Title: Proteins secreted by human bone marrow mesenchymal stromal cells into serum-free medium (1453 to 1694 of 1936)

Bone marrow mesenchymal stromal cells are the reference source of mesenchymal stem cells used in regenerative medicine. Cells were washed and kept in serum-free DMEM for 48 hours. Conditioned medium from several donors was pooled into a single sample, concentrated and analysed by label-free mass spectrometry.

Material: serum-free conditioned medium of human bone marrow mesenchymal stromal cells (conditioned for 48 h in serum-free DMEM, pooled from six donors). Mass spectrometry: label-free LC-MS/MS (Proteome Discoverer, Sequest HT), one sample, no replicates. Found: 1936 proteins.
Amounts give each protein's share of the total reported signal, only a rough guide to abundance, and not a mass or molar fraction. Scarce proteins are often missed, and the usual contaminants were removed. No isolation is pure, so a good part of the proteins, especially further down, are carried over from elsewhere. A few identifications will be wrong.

1453. CTNNB1 | 2.5 ppm, known location: cytoplasm and nucleus
1454. ANXA11 | 2.5 ppm, known location: cytoplasm and melanosome
1455. PSMC5 | 2.5 ppm, known location: cytoplasm and nucleus
1456. PPP3R1 | 2.5 ppm, known location: cytoplasm and cytosol
1457. PSMC2 | 2.5 ppm, known location: cytoplasm
1458. SEC31A | 2.5 ppm, known location: cytoplasm and cytoplasmic vesicle
1459. GSPT1 | 2.5 ppm
1460. TRIP6 | 2.5 ppm, known location: cytoplasm and cytoskeleton
1461. SNRPA | 2.5 ppm, known location: nucleus
1462. MAPK14 | 2.4 ppm, known location: cytoplasm and nucleus
1463. HS6ST1 | 2.4 ppm, known location: membrane
1464. KANK1 | 2.4 ppm, known location: cytoplasm and cell cortex
1465. UGGT1 | 2.4 ppm, known location: endoplasmic reticulum
1466. GDF6 | 2.4 ppm, known location: secreted
1467. ATP5IF1 | 2.4 ppm, known location: mitochondrion
1468. AMPD2 | 2.4 ppm
1469. PPME1 | 2.4 ppm
1470. MATN3 | 2.4 ppm, known location: secreted
1471. HDLBP | 2.4 ppm, known location: cytoplasm and nucleus
1472. PBDC1 | 2.4 ppm
1473. CAND1 | 2.4 ppm, known location: cytoplasm and nucleus
1474. SUMF1 | 2.4 ppm, known location: endoplasmic reticulum
1475. RPS25 | 2.3 ppm, known location: cytoplasm
1476. ANXA4 | 2.3 ppm, known location: zymogen granule membrane
1477. PABPN1 | 2.3 ppm, known location: nucleus and cytoplasm
1478. NQO2 | 2.3 ppm, known location: cytoplasm
1479. PPP5C | 2.3 ppm, known location: nucleus and cytoplasm
1480. CNRIP1 | 2.3 ppm
1481. STOM | 2.3 ppm, known location: cell membrane and cytoplasm
1482. PML | 2.3 ppm, known location: nucleus and nucleoplasm
1483. AKR1C2 | 2.3 ppm, known location: cytoplasm and cytosol
1484. HYPK | 2.3 ppm, known location: nucleus and cytoplasm
1485. SARNP | 2.3 ppm, known location: nucleus
1486. SUB1 | 2.3 ppm, known location: nucleus
1487. MAN1A2 | 2.3 ppm, known location: Golgi
1488. WDR5 | 2.3 ppm, known location: nucleus
1489. HUWE1 | 2.3 ppm, known location: cytoplasm and nucleus
1490. ANP32E | 2.3 ppm, known location: cytoplasm and nucleus
1491. CNOT3 | 2.3 ppm, known location: cytoplasm and nucleus
1492. PCDH1 | 2.3 ppm, known location: cell junction and cell membrane
1493. EIF1AX | 2.3 ppm, known location: cytoplasm
1494. GALNT16 | 2.2 ppm, known location: Golgi
1495. NPEPL1 | 2.2 ppm
1496. FAT4 | 2.2 ppm, known location: membrane
1497. LCP1 | 2.2 ppm, known location: cytoplasm and cytoskeleton
1498. NEU1 | 2.2 ppm, known location: lysosome and cell membrane
1499. ADD3 | 2.2 ppm, known location: cytoplasm and cytoskeleton
1500. ECHS1 | 2.2 ppm, known location: mitochondrion
1501. RPL9 | 2.2 ppm, known location: cytoplasm
1502. RPL35 | 2.2 ppm, known location: cytoplasm
1503. AP1M1 | 2.2 ppm, known location: Golgi and cytoplasmic vesicle
1504. YARS1 | 2.2 ppm, known location: cytoplasm and nucleus
1505. EIF3F | 2.2 ppm, known location: cytoplasm
1506. ZPR1 | 2.2 ppm, known location: nucleus and nucleolus
1507. SSRP1 | 2.2 ppm, known location: nucleus and nucleolus
1508. RPL23 | 2.2 ppm, known location: cytoplasm
1509. AP1B1 | 2.2 ppm, known location: Golgi and cytoplasmic vesicle
1510. SORT1 | 2.2 ppm, known location: Golgi and endosome membrane
1511. TUBA4A | 2.2 ppm, known location: cytoplasm and cytoskeleton
1512. NRDC | 2.2 ppm, known location: mitochondrion and cell projection
1513. PSMD3 | 2.2 ppm
1514. SRM | 2.1 ppm
1515. EIF4A3 | 2.1 ppm, known location: nucleus and cytoplasm
1516. RPL35A | 2.1 ppm, known location: cytoplasm
1517. NUDT1 | 2.1 ppm, known location: cytoplasm and cytosol
1518. PTPN23 | 2.1 ppm, known location: nucleus and cytoplasm
1519. CAP2 | 2.1 ppm, known location: cell membrane
1520. PDGFA | 2.1 ppm, known location: secreted
1521. LY96 | 2.1 ppm, known location: secreted and extracellular space
1522. RMDN1 | 2.1 ppm, known location: cytoplasm and cytoskeleton
1523. H2BC21 | 2.1 ppm, known location: nucleus and chromosome
1524. HNRNPUL2 | 2.1 ppm, known location: nucleus
1525. PSMD2 | 2.1 ppm
1526. VAPB | 2.1 ppm, known location: endoplasmic reticulum
1527. TXLNA | 2.1 ppm
1528. TNS1 | 2.1 ppm, known location: cell surface and cell junction
1529. USP7 | 2.1 ppm, known location: nucleus and cytoplasm
1530. KPNA3 | 2.1 ppm, known location: cytoplasm and nucleus
1531. ADK | 2.1 ppm, known location: nucleus and cytoplasm
1532. DYNC1LI1 | 2.1 ppm, known location: cytoplasm and chromosome
1533. C1orf198 | 2.1 ppm, known location: cytoplasm
1534. ADA | 2 ppm, known location: cell membrane and cell junction
1535. PSMD12 | 2 ppm
1536. USP15 | 2 ppm, known location: cytoplasm and nucleus
1537. NUCKS1 | 2 ppm, known location: nucleus and chromosome
1538. RALA | 2 ppm, known location: cell membrane and cleavage furrow
1539. PTGES3 | 2 ppm, known location: cytoplasm
1540. ADAM19 | 2 ppm, known location: membrane
1541. GJA1 | 2 ppm, known location: cell membrane and cell junction
1542. MDN1 | 2 ppm, known location: nucleus and nucleolus
1543. EIF4G1 | 2 ppm, known location: cytoplasm and nucleus
1544. SELENOP | 1.9 ppm, known location: secreted
1545. B3GNT2 | 1.9 ppm, known location: Golgi
1546. STAMBP | 1.9 ppm, known location: nucleus and membrane
1547. COLGALT1 | 1.9 ppm, known location: endoplasmic reticulum
1548. ACY1 | 1.9 ppm, known location: cytoplasm
1549. FRZB | 1.9 ppm, known location: secreted
1550. NTN4 | 1.9 ppm, known location: secreted and extracellular space
1551. ENSEMBL:ENSBTAP00000024466 ((Bos taurus) 44 kDa protein) | 1.9 ppm
1552. PPP1CA | 1.9 ppm, known location: cytoplasm and nucleus
1553. RPL17 | 1.9 ppm, known location: cytoplasm
1554. ANXA7 | 1.9 ppm
1555. FARSA | 1.9 ppm, known location: cytoplasm
1556. HMBS | 1.9 ppm, known location: cytoplasm and cytosol
1557. DTD1 | 1.9 ppm, known location: nucleus and cytoplasm
1558. MMP19 | 1.9 ppm, known location: secreted and extracellular space
1559. RPL7 | 1.9 ppm, known location: cytoplasm
1560. LSM2 | 1.9 ppm, known location: nucleus
1561. PACSIN3 | 1.9 ppm, known location: cytoplasm and cell membrane
1562. RBP1 | 1.9 ppm, known location: cytoplasm and lipid droplet
1563. EPN1 | 1.9 ppm, known location: cytoplasm and cell membrane
1564. TOM1 | 1.9 ppm, known location: cytoplasm and endosome membrane
1565. SRGAP1 | 1.9 ppm
1566. PYM1 | 1.9 ppm, known location: cytoplasm and nucleus
1567. RPS5 | 1.9 ppm, known location: cytoplasm and nucleus
1568. MDP1 | 1.8 ppm
1569. ALDH9A1 | 1.8 ppm, known location: cytoplasm and cytosol
1570. PSMF1 | 1.8 ppm, known location: cytoplasm and endoplasmic reticulum
1571. ARHGDIB | 1.8 ppm, known location: cytoplasm and cytosol
1572. GNG12 | 1.8 ppm, known location: cell membrane
1573. ATP5F1A | 1.8 ppm, known location: mitochondrion and cell membrane
1574. TIPRL | 1.8 ppm, known location: cytoplasm
1575. MAN1B1 | 1.8 ppm, known location: endoplasmic reticulum
1576. PCDHGC5 | 1.8 ppm, known location: cell membrane
1577. TIAL1 | 1.7 ppm, known location: nucleus and cytoplasm
1578. NEDD4L | 1.7 ppm, known location: cytoplasm and Golgi
1579. LIF | 1.7 ppm, known location: secreted
1580. C2 | 1.7 ppm, known location: secreted and cell surface
1581. ILK | 1.7 ppm, known location: cell junction and focal adhesion
1582. MYCBP | 1.7 ppm, known location: cytoplasm and nucleus
1583. PDCD4 | 1.7 ppm, known location: nucleus and cytoplasm
1584. LAMA1 | 1.7 ppm, known location: secreted and extracellular space
1585. SRRT | 1.7 ppm, known location: nucleus and nucleoplasm
1586. SEC14L2 | 1.7 ppm, known location: cytoplasm and nucleus
1587. PRKACA | 1.7 ppm, known location: cytoplasm and cell membrane
1588. DNAJB1 | 1.7 ppm, known location: cytoplasm and nucleus
1589. PDCL3 | 1.7 ppm, known location: cytoplasm and perinuclear region
1590. THRAP3 | 1.7 ppm, known location: nucleus and nucleoplasm
1591. EFNB1 | 1.7 ppm, known location: cell membrane and membrane raft
1592. NUDT9 | 1.7 ppm, known location: mitochondrion
1593. UBE2L6 | 1.7 ppm
1594. CDKN2C | 1.6 ppm
1595. CIAPIN1 | 1.6 ppm, known location: cytoplasm and nucleus
1596. LYPLA2 | 1.6 ppm, known location: cytoplasm
1597. PSMD5 | 1.6 ppm
1598. NUP62 | 1.6 ppm, known location: nucleus and nuclear pore complex
1599. UBQLN1 | 1.6 ppm, known location: cytoplasm and nucleus
1600. NLN | 1.6 ppm, known location: mitochondrion and cytoplasm
1601. PUDP | 1.6 ppm
1602. SAE1 | 1.6 ppm, known location: nucleus
1603. ADSS2 | 1.6 ppm, known location: cytoplasm and mitochondrion
1604. HNRNPH1 | 1.6 ppm, known location: nucleus and nucleoplasm
1605. PSMB10 | 1.6 ppm, known location: cytoplasm and nucleus
1606. TUBB4A | 1.5 ppm, known location: cytoplasm and cytoskeleton
1607. SRP14 | 1.5 ppm, known location: cytoplasm
1608. HP1BP3 | 1.5 ppm, known location: nucleus and chromosome
1609. VPS4B | 1.5 ppm, known location: late endosome membrane
1610. H2AC25 | 1.5 ppm, known location: nucleus and chromosome
1611. SYNC | 1.5 ppm, known location: cytoplasm and perinuclear region
1612. ACAA2 | 1.5 ppm, known location: mitochondrion
1613. FAM107B | 1.5 ppm
1614. RPS24 | 1.5 ppm, known location: cytoplasm and nucleus
1615. ASS1 | 1.5 ppm, known location: cytoplasm and cytosol
1616. SRSF7 | 1.5 ppm, known location: nucleus and cytoplasm
1617. PFKP | 1.5 ppm, known location: cytoplasm
1618. MCM6 | 1.5 ppm, known location: nucleus and chromosome
1619. GPX3 | 1.5 ppm, known location: secreted
1620. NUDCD1 | 1.4 ppm, known location: cytoplasm and nucleus
1621. BID | 1.4 ppm, known location: cytoplasm and mitochondrion
1622. RPL14 | 1.4 ppm, known location: cytoplasm
1623. UFD1 | 1.4 ppm, known location: nucleus and cytoplasm
1624. GALNT6 | 1.4 ppm, known location: Golgi
1625. CKB | 1.4 ppm, known location: cytoplasm and cytosol
1626. MME | 1.4 ppm, known location: cell membrane
1627. TRA2B | 1.4 ppm, known location: nucleus
1628. PPT1 | 1.4 ppm, known location: lysosome and secreted
1629. ACE | 1.4 ppm, known location: cell membrane and cytoplasm
1630. PSG1 | 1.4 ppm, known location: secreted
1631. RECQL | 1.4 ppm, known location: nucleus
1632. NUDT16 | 1.4 ppm, known location: nucleus and nucleoplasm
1633. MAGOH | 1.4 ppm, known location: nucleus and cytoplasm
1634. GSTK1 | 1.4 ppm, known location: peroxisome
1635. SERPINB9 | 1.4 ppm, known location: cytoplasm
1636. PPP2R2A | 1.4 ppm
1637. HSPA2 | 1.4 ppm, known location: cytoplasm and cytoskeleton
1638. BAG6 | 1.4 ppm, known location: cytoplasm and cytosol
1639. VPS28 | 1.4 ppm, known location: cell membrane and late endosome membrane
1640. ISYNA1 | 1.4 ppm, known location: cytoplasm
1641. RMDN3 | 1.4 ppm, known location: mitochondrion and cytoplasm
1642. STAU1 | 1.3 ppm, known location: cytoplasm and rough endoplasmic reticulum
1643. SCG2 | 1.3 ppm, known location: secreted
1644. CHMP3 | 1.3 ppm, known location: cytoplasm and cytosol
1645. IRGQ | 1.3 ppm, known location: lysosome and cytoplasmic vesicle
1646. PPIE | 1.3 ppm, known location: nucleus
1647. EPS15 | 1.3 ppm, known location: cytoplasm and cell membrane
1648. MAT2A | 1.3 ppm
1649. PCBP2 | 1.3 ppm, known location: nucleus and cytoplasm
1650. MCM5 | 1.3 ppm, known location: nucleus and chromosome
1651. TRAPPC3 | 1.3 ppm, known location: Golgi and endoplasmic reticulum
1652. SHFL | 1.3 ppm, known location: cytoplasm and nucleus
1653. NXN | 1.3 ppm, known location: cytoplasm and cytosol
1654. SUPT6H | 1.3 ppm, known location: nucleus
1655. RPA3 | 1.3 ppm, known location: nucleus
1656. WNT5B | 1.3 ppm, known location: secreted and extracellular space
1657. CHST12 | 1.3 ppm, known location: Golgi
1658. QARS1 | 1.3 ppm, known location: cytoplasm and cytosol
1659. CRYZ | 1.3 ppm, known location: cytoplasm
1660. UBFD1 | 1.2 ppm
1661. NAE1 | 1.2 ppm, known location: cell membrane
1662. EIF3M | 1.2 ppm, known location: cytoplasm
1663. HS3ST3A1 | 1.2 ppm, known location: Golgi
1664. QSOX2 | 1.2 ppm, known location: membrane and secreted
1665. IARS2 | 1.2 ppm, known location: mitochondrion
1666. DST | 1.2 ppm, known location: cytoplasm and cytoskeleton
1667. FARP1 | 1.2 ppm, known location: cell membrane and synapse
1668. UBA2 | 1.2 ppm, known location: cytoplasm and nucleus
1669. BCAM | 1.2 ppm, known location: cell membrane
1670. PPP1CB | 1.2 ppm, known location: cytoplasm and nucleus
1671. RGS10 | 1.2 ppm, known location: cytoplasm and cytosol
1672. SMPD1 | 1.2 ppm, known location: lysosome and lipid droplet
1673. NIPSNAP3A | 1.2 ppm, known location: cytoplasm and cytosol
1674. YAP1 | 1.2 ppm, known location: cytoplasm and nucleus
1675. ALDH1A3 | 1.2 ppm, known location: cytoplasm
1676. YTHDF3 | 1.2 ppm, known location: cytoplasm and cytosol
1677. GTF2I | 1.2 ppm, known location: cytoplasm and nucleus
1678. VBP1 | 1.2 ppm, known location: cytoplasm and nucleus
1679. PLRG1 | 1.2 ppm, known location: nucleus
1680. UPF1 | 1.2 ppm, known location: cytoplasm and p-body
1681. OSBP | 1.1 ppm, known location: cytoplasm and cytosol
1682. TMEM130 | 1.1 ppm, known location: Golgi
1683. RPL31 | 1.1 ppm, known location: cytoplasm
1684. PPP1R7 | 1.1 ppm, known location: nucleus
1685. KYAT3 | 1.1 ppm
1686. ANKRD13A | 1.1 ppm, known location: cell membrane and late endosome
1687. CHST15 | 1.1 ppm, known location: Golgi
1688. EPHA2 | 1.1 ppm, known location: cell membrane and cell projection
1689. PRRC1 | 1.1 ppm, known location: Golgi and cytoplasm
1690. HMOX2 | 1.1 ppm, known location: microsome membrane and endoplasmic reticulum
1691. SNX9 | 1.1 ppm, known location: cytoplasmic vesicle membrane and cell membrane
1692. NT5C | 1.1 ppm, known location: cytoplasm
1693. MYH7B | 1.1 ppm, known location: membrane
1694. EIF3L | 1.1 ppm, known location: cytoplasm